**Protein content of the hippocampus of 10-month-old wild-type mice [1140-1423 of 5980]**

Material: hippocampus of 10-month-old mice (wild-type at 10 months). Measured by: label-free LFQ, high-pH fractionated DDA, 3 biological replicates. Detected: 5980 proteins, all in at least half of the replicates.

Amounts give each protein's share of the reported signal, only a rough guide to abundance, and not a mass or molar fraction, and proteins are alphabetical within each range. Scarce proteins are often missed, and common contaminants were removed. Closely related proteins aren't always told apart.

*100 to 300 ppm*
Cops5, COP9 signalosome complex subunit 5 [O35864]
Ezr, Ezrin [P26040]
Gpr37l1, G-protein coupled receptor 37-like 1 [Q99JG2]
Mtor, Serine/threonine-protein kinase mTOR [Q9JLN9]
Myo6, Unconventional myosin-VI [E9Q175]
Nudt3, Diphosphoinositol polyphosphate phosphohydrolase 1 [Q9JI46]
Ppme1, Protein phosphatase methylesterase 1 [Q8BVQ5]
Tpt1, Translationally-controlled tumor protein [P63028]
Ube2m, NEDD8-conjugating enzyme Ubc12 [P61082]

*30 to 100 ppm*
Abhd6, Monoacylglycerol lipase ABHD6 [Q8R2Y0]
Abi2, Abl interactor 2 [P62484]
Acaa1a/Acaa1b, 3-ketoacyl-CoA thiolase A, peroxisomal [Q921H8]
Acad8, Isobutyryl-CoA dehydrogenase, mitochondrial [Q9D7B6]
Acot1, Acyl-coenzyme A thioesterase 1 [O55137]
Acot9/Acot10, Acyl-coenzyme A thioesterase 9, mitochondrial [Q9R0X4]
Acsl1, Long-chain-fatty-acid--CoA ligase 1 [P41216]
Actn2, Alpha-actinin-2 [Q9JI91]
Adap1, ArfGAP with dual PH domains 1 [E9PY16]
Agrn, Agrin [A2ASQ1]
Ahnak, AHNAK nucleoprotein [E9Q616]
Ak5, Adenylate kinase isoenzyme 5 [Q920P5]
Akr1b10, aldose reductase [Q8BIV6]
Alad, Delta-aminolevulinic acid dehydratase [P10518]
Aldh1b1, Aldehyde dehydrogenase X, mitochondrial [Q9CZS1]
Aldh9a1, 4-trimethylaminobutyraldehyde dehydrogenase [Q9JLJ2]
Ampd2, AMP deaminase 2 [Q9DBT5]
Ap1m1, AP-1 complex subunit mu-1 [P35585]
Ap3m2, AP-3 complex subunit mu-2 [Q8R2R9]
Apoo, MICOS complex subunit Mic26 [Q9DCZ4]
Arcn1, Coatomer subunit delta [Q5XJY5]
Arf6, ADP-ribosylation factor 6 [P62331]
Arfip2, Arfaptin-2 [Q8K221]
Arhgap44, Rho GTPase-activating protein 44 [Q5SSM3]
Arl6ip5, PRA1 family protein 3 [Q8R5J9]
Atad3a, ATPase family AAA domain-containing protein 3A [Q925I1]
Atcay, Caytaxin [Q8BHE3]
Atg7, Ubiquitin-like modifier-activating enzyme ATG7 [Q9D906]
Atp5if1, ATPase inhibitor, mitochondrial [O35143]
Bcat1, Branched-chain-amino-acid aminotransferase, cytosolic [P24288]
Blmh, Bleomycin hydrolase [Q8R016]
Brk1, Protein BRICK1 [Q91VR8]
C1qbp, Complement component 1 Q subcomponent-binding protein, mitochondrial [O35658]
Cacna1e, Voltage-dependent R-type calcium channel subunit alpha-1E [Q61290]
Cacybp, Calcyclin-binding protein [Q9CXW3]
Camk4, Calcium/calmodulin-dependent protein kinase type IV [P08414]
Ccdc177, Coiled-coil domain-containing protein 177 [Q3UHB8]
Cd82, CD82 antigen [P40237]
Cdc37, Hsp90 co-chaperone Cdc37 [Q61081]
Cdc42bpb, Serine/threonine-protein kinase MRCK beta [Q7TT50]
Cdh2, Cadherin-2 [P15116]
Cenpf, LEK1 [Q155P7]
Chmp4b, Charged multivesicular body protein 4b [Q9D8B3]
Ckap4, Cytoskeleton-associated protein 4 [Q8BMK4]
Cmpk1, UMP-CMP kinase [Q9DBP5]
Cntn2, Contactin-2 [Q61330]
Cntnap2, Contactin-associated protein-like 2 [Q9CPW0]
Copb1, Coatomer subunit beta [Q9JIF7]
Copb2, Coatomer subunit beta' [O55029]
Cops6, COP9 signalosome complex subunit 6 [O88545]
Cops7a, COP9 signalosome complex subunit 7a [Q9CZ04]
Coq9, Ubiquinone biosynthesis protein COQ9, mitochondrial [Q8K1Z0]
Cplx1, Complexin-1 [P63040]
Cpne4, Copine-4 [Q8BLR2]
Cpne7, Copine-7 [Q0VE82]
Crip2, Cysteine-rich protein 2 [Q9DCT8]
Cryab, Alpha-crystallin B chain [P23927]
Csde1, Cold shock domain-containing protein E1 [Q91W50]
Cst3, Cystatin-C [P21460]
Cttnbp2, Cortactin-binding protein 2 [B9EJA2]
Cul1, Cullin-1 [Q9WTX6]
Cul2, Cullin-2 [Q9D4H8]
Cul5, Cullin-5 [Q9D5V5]
Dclk2, Serine/threonine-protein kinase DCLK2 [Q6PGN3]
Ddt, D-dopachrome decarboxylase [O35215]
Ddx6, Probable ATP-dependent RNA helicase DDX6 [P54823]
Dhrs1, Dehydrogenase/reductase SDR family member 1 [Q99L04]
Dhx15, ATP-dependent RNA helicase DHX15 [O35286]
Dip2b, Disco-interacting protein 2 homolog B [Q3UH60]
Dlgap3, Disks large-associated protein 3 [Q6PFD5]
Dnpep, Aspartyl aminopeptidase [Q9Z2W0]
Dock4, Dedicator of cytokinesis protein 4 [P59764]
Dpp3, Dipeptidyl peptidase 3 [Q99KK7]
Dtd1, D-aminoacyl-tRNA deacylase 1 [Q9DD18]
Dtna, Dystrobrevin alpha [Q9D2N4]
Dusp3, Dual specificity protein phosphatase 3 [Q9D7X3]
Dync1i1, Cytoplasmic dynein 1 intermediate chain 1 [O88485]
Dync1li2, Cytoplasmic dynein 1 light intermediate chain 2 [Q6PDL0]
Eci1, Enoyl-CoA delta isomerase 1, mitochondrial [P42125]
Ehd1, EH domain-containing protein 1 [Q9WVK4]
Eif2s1, Eukaryotic translation initiation factor 2 subunit 1 [Q6ZWX6]
Eif3b, Eukaryotic translation initiation factor 3 subunit B [Q8JZQ9]
Eif3c, Eukaryotic translation initiation factor 3 subunit C [Q8R1B4]
Elavl1, ELAV-like protein 1 [P70372]
Elmo2, Engulfment and cell motility protein 2 [Q8BHL5]
Eloc, Elongin-C [P83940]
Epdr1, Mammalian ependymin-related protein 1 [Q99M71]
Ephx2, Bifunctional epoxide hydrolase 2 [P34914]
Epm2aip1, EPM2A-interacting protein 1 [Q8VEH5]
Erlin2, Erlin-2 [Q8BFZ9]
Ermn, Ermin [Q5EBJ4]
Faah, Fatty-acid amide hydrolase 1 [O08914]
Fahd2a, Oxaloacetate tautomerase Fahd2a, mitochondrial [Q3TC72]
FAM120A, Constitutive coactivator of PPAR-gamma-like protein 1 [Q6A0A9]
Fam131b, Protein FAM131B [Q3TY60]
Fam162a, Protein FAM162A [Q9D6U8]
Fbxo2, F-box only protein 2 [Q80UW2]
Fech, Ferrochelatase, mitochondrial [P22315]
Fkbp2, Peptidyl-prolyl cis-trans isomerase FKBP2 [P45878]
Fkbp4, Peptidyl-prolyl cis-trans isomerase FKBP4 [P30416]
Fn3krp, Ketosamine-3-kinase [Q8K274]
G6pdx, Glucose-6-phosphate 1-dehydrogenase X [Q00612]
Gabbr1, Gamma-aminobutyric acid type B receptor subunit 1 [Q9WV18]
Gabbr2, Gamma-aminobutyric acid type B receptor subunit 2 [Q80T41]
Gabrb1, Gamma-aminobutyric acid receptor subunit beta-1 [P50571]
Gart, Trifunctional purine biosynthetic protein adenosine-3 [Q64737]
Get3, ATPase GET3 [O54984]
Glg1, Golgi apparatus protein 1 [Q61543]
Glrx3, Glutaredoxin-3 [Q9CQM9]
Gm20425 [E9Q035]
Gmpr, GMP reductase 1 [Q9DCZ1]
Gng4, Guanine nucleotide-binding protein G(I)/G(S)/G(O) subunit gamma-4 [P50153]
Gpr158, Metabotropic glycine receptor [Q8C419]
Gps1, COP9 signalosome complex subunit 1 [Q99LD4]
Gpx4, Phospholipid hydroperoxide glutathione peroxidase GPX4 [O70325]
Grin2a, Glutamate receptor ionotropic, NMDA 2A [P35436]
Gripap1, GRIP1 associated protein 1 [A2AEW8]
Grm2, Metabotropic glutamate receptor 2 [Q14BI2]
Gsk3a, Glycogen synthase kinase-3 alpha [Q2NL51]
Gspt1, Eukaryotic peptide chain release factor GTP-binding subunit ERF3A [Q8R050]
Gsr, Glutathione reductase, mitochondrial [P47791]
Gsto1, Glutathione S-transferase omega-1 [O09131]
H2az2/H2az1, Histone H2A.V [Q3THW5]
Hadh, Hydroxyacyl-coenzyme A dehydrogenase, mitochondrial [Q61425]
Hars1, Histidine--tRNA ligase, cytoplasmic [Q8C2D1]
Hdgf, Hepatoma-derived growth factor [P51859]
Hdhd2, Haloacid dehalogenase-like hydrolase domain-containing protein 2 [Q3UGR5]
Hdlbp, Vigilin [Q8VDJ3]
Hgs, Hepatocyte growth factor-regulated tyrosine kinase substrate [Q99LI8]
Hibadh, 3-hydroxyisobutyrate dehydrogenase, mitochondrial [Q99L13]
Hibch, 3-hydroxyisobutyryl-CoA hydrolase, mitochondrial [Q8QZS1]
Hmox2, Heme oxygenase 2 [O70252]
Hnrnpa0, Heterogeneous nuclear ribonucleoprotein A0 [Q9CX86]
Hnrnpr, Heterogeneous nuclear ribonucleoprotein Q [Q8VHM5]
Hnrnpul1, Heterogeneous nuclear ribonucleoprotein U-like protein 1 [Q8VDM6]
Iars1, Isoleucine--tRNA ligase, cytoplasmic [Q8BU30]
Ilf2, Interleukin enhancer-binding factor 2 [Q9CXY6]
Ilf3, Interleukin enhancer-binding factor 3 [Q9Z1X4]
Inpp1, Inositol polyphosphate 1-phosphatase [P49442]
Ipo7, Importin-7 [Q9EPL8]
Iqgap2, Ras GTPase-activating-like protein IQGAP2 [Q3UQ44]
Kalrn, Kalirin [A2CG49]
Kars1, Lysine--tRNA ligase [Q99MN1]
Kcna1, Potassium voltage-gated channel subfamily A member 1 [P16388]
Kcnma1, Calcium-activated potassium channel subunit alpha-1 [Q08460]
Khdrbs3, KH domain-containing, RNA-binding, signal transduction-associated protein 3 [Q9R226]
Lars1, Leucine--tRNA ligase, cytoplasmic [Q8BMJ2]
Lgalsl, Galectin-related protein [Q8VED9]
Lnpk, Endoplasmic reticulum junction formation protein lunapark [Q7TQ95]
Lrch4, Leucine-rich repeat and calponin homology domain-containing protein 4 [Q921G6]
Lypla2, Acyl-protein thioesterase 2 [Q9WTL7]
Mal2, Protein MAL2 [Q8BI08]
Mars1, Methionine--tRNA ligase, cytoplasmic [Q68FL6]
Mccc1, Methylcrotonoyl-CoA carboxylase subunit alpha, mitochondrial [Q99MR8]
Mccc2, Methylcrotonoyl-CoA carboxylase beta chain, mitochondrial [Q3ULD5]
Mfn2, Mitofusin-2 [Q80U63]
Mpi, Mannose-6-phosphate isomerase [Q924M7]
Mtarc2, Mitochondrial amidoxime reducing component 2 [Q922Q1]
Mtnd1, NADH-ubiquinone oxidoreductase chain 1 [P03888]
Mtnd4, NADH-ubiquinone oxidoreductase chain 4 [P03911]
Mtpn, Myotrophin [P62774]
Naca, Nascent polypeptide-associated complex subunit alpha, muscle-specific form [P70670]
Nap1l1, Nucleosome assembly protein 1-like 1 [P28656]
Naxd, ATP-dependent (S)-NAD(P)H-hydrate dehydratase [Q9CZ42]
Ncs1, Neuronal calcium sensor 1 [Q8BNY6]
Negr1, Neuronal growth regulator 1 [Q80Z24]
Nlgn3, Neuroligin-3 [Q8BYM5]
Nme1, Nucleoside diphosphate kinase A [P15532]
Nos1, Nitric oxide synthase 1 [Q9Z0J4]
Nsfl1c, NSFL1 cofactor p47 [Q9CZ44]
Ntrk2, BDNF/NT-3 growth factors receptor [P15209]
Nudc, Nuclear migration protein nudC [O35685]
Numbl, Numb-like protein [O08919]
Ociad1, OCIA domain-containing protein 1 [Q9CRD0]
Ociad2, OCIA domain-containing protein 2 [Q9D8W7]
Osbp, Oxysterol-binding protein 1 [Q3B7Z2]
Paics, Bifunctional phosphoribosylaminoimidazole carboxylase/phosphoribosylaminoimidazole succinocarboxamide synthetase [Q9DCL9]
Parp3, Protein mono-ADP-ribosyltransferase PARP3 [Q3ULW8]
Pcyox1, Prenylcysteine oxidase 1 [Q9CQF9]
Pdcd6, Programmed cell death protein 6 [P12815]
Pex5l, PEX5-related protein [Q8C437]
Pip4k2a, Phosphatidylinositol 5-phosphate 4-kinase type-2 alpha [O70172]
Pitpnm1, Membrane-associated phosphatidylinositol transfer protein 1 [O35954]
Plaa, Phospholipase A-2-activating protein [P27612]
Plxna1, Plexin-A1 [P70206]
Por, NADPH--cytochrome P450 reductase [P37040]
Ppfia2, Liprin-alpha-2 [Q8BSS9]
Ppm1a, Protein phosphatase 1A [P49443]
Ppm1h, Protein phosphatase 1H [Q3UYC0]
Ppp1cc, Serine/threonine-protein phosphatase PP1-gamma catalytic subunit [P63087]
Ppp2r5d, Serine/threonine-protein phosphatase 2A 56 kDa regulatory subunit [Q91V89]
Prdx4, Peroxiredoxin-4 [O08807]
Prkca, Protein kinase C alpha type [P20444]
Prmt1, Protein arginine N-methyltransferase 1 [Q9JIF0]
Prpf19, Pre-mRNA-processing factor 19 [Q99KP6]
Psmb2, Proteasome subunit beta type-2 [Q9R1P3]
Psmb3, Proteasome subunit beta type-3 [Q9R1P1]
Psmc6, 26S proteasome regulatory subunit 10B [P62334]
Psmd12, 26S proteasome non-ATPase regulatory subunit 12 [Q9D8W5]
Psph, Phosphoserine phosphatase [Q99LS3]
Ptbp2, Polypyrimidine tract-binding protein 2 [Q91Z31]
Ptpn11, Tyrosine-protein phosphatase non-receptor type 11 [P35235]
Ptpra, Receptor-type tyrosine-protein phosphatase alpha [P18052]
Pvalb, Parvalbumin alpha [P32848]
Rab21, Ras-related protein Rab-21 [P35282]
Rab39b, Ras-related protein Rab-39B [Q8BHC1]
Rab3gap2, Rab3 GTPase-activating protein non-catalytic subunit [Q8BMG7]
Rab5a, Ras-related protein Rab-5A [Q9CQD1]
Rab8b, Ras-related protein Rab-8B [P61028]
Rabggta, Geranylgeranyl transferase type-2 subunit alpha [Q9JHK4]
Ranbp1, Ran-specific GTPase-activating protein [P34022]
Rap1gap, Rap1 GTPase-activating protein 1 [A2ALS5]
Rars1, Arginine--tRNA ligase, cytoplasmic [Q9D0I9]
Rbm14, RNA-binding protein 14 [Q8C2Q3]
Rbm15b, Putative RNA-binding protein 15B [Q6PHZ5]
Rdx, Radixin [P26043]
Rida, 2-iminobutanoate/2-iminopropanoate deaminase [P52760]
Rpl27, Large ribosomal subunit protein eL27 [P61358]
Rpl28, Large ribosomal subunit protein eL28 [P41105]
Rpl32, Large ribosomal subunit protein eL32 [P62911]
Rpl9, Large ribosomal subunit protein uL6 [P51410]
Rps10, Small ribosomal subunit protein eS10 [P63325]
Rps13, Small ribosomal subunit protein uS15 [P62301]
Rps15a, Small ribosomal subunit protein uS8 [P62245]
Rps17, Small ribosomal subunit protein eS17 [P63276]
Rps23, Small ribosomal subunit protein uS12 [P62267]
Rps6, Small ribosomal subunit protein eS6 [P62754]
Ruvbl1, RuvB-like 1 [P60122]
Sccpdh, Saccharopine dehydrogenase-like oxidoreductase [Q8R127]
Sec14l2, SEC14-like protein 2 [Q99J08]
Sec23a, Protein transport protein Sec23A [Q01405]
Serpinb6, Serpin B6 [Q60854]
Set, Protein SET [Q9EQU5]
Sf3b3, Splicing factor 3B subunit 3 [Q921M3]
Shisa6, Protein shisa-6 [Q3UH99]
Sipa1l1, Signal-induced proliferation-associated 1-like protein 1 [Q8C0T5]
Slc1a4, Neutral amino acid transporter A [O35874]
Slc24a2, Sodium/potassium/calcium exchanger 2 [Q8BUN9]
Slc25a13, Electrogenic aspartate/glutamate antiporter SLC25A13, mitochondrial [Q9QXX4]
Slc38a3, Sodium-coupled neutral amino acid transporter 3 [Q9DCP2]
Snrnp200, U5 small nuclear ribonucleoprotein 200 kDa helicase [Q6P4T2]
Snrpd2, Small nuclear ribonucleoprotein Sm D2 [P62317]
Snrpd3, Small nuclear ribonucleoprotein Sm D3 [P62320]
Sparcl1, SPARC-like protein 1 [P70663]
Sri, Sorcin [Q6P069]
Ssb, Lupus La protein homolog [P32067]
Sugt1, Protein SGT1 homolog [Q9CX34]
Syt2, Synaptotagmin [Q5DTI3]
Tars1, Threonine--tRNA ligase 1, cytoplasmic [Q9D0R2]
Tbc1d24, TBC1 domain family member 24 [Q3UUG6]
Tecpr1, Tectonin beta-propeller repeat-containing protein 1 [Q80VP0]
Tenm2, Teneurin-2 [Q9WTS5]
Them4, Acyl-coenzyme A thioesterase THEM4 [Q3UUI3]
Timm13, Mitochondrial import inner membrane translocase subunit Tim13 [P62075]
Tnks1bp1, 182 kDa tankyrase-1-binding protein [P58871]
Tomm22, Mitochondrial import receptor subunit TOM22 homolog [Q9CPQ3]
Tomm40, Mitochondrial import receptor subunit TOM40 homolog [Q9QYA2]
Tpm1, Tropomyosin alpha-1 chain [P58771]
Tppp3, Tubulin polymerization-promoting protein family member 3 [Q9CRB6]
Tprg1l, Tumor protein p63-regulated gene 1-like protein [Q9DBS2]
Trap1, Heat shock protein 75 kDa, mitochondrial [Q9CQN1]
Trim28, Transcription intermediary factor 1-beta [Q62318]
Trim3, Tripartite motif-containing protein 3 [Q9R1R2]
Tspan7, Tetraspanin-7 [Q62283]
Ttc7b, Tetratricopeptide repeat protein 7B [E9Q6P5]
Txnrd1, Thioredoxin reductase 1, cytoplasmic [Q9JMH6]
Upf1, Regulator of nonsense transcripts 1 [Q9EPU0]
Uqcrh, Cytochrome b-c1 complex subunit 6, mitochondrial [P99028]
Usp14, Ubiquitin carboxyl-terminal hydrolase 14 [Q9JMA1]
Vamp1, Vesicle-associated membrane protein 1 [Q62442]
Wasl, Actin nucleation-promoting factor WASL [Q91YD9]
Wdr13, WD repeat-containing protein 13 [Q91V09]
Wfs1, Wolframin [P56695]
Xpnpep1, Xaa-Pro aminopeptidase 1 [Q6P1B1]
Xpo7, Exportin-7 [Q9EPK7]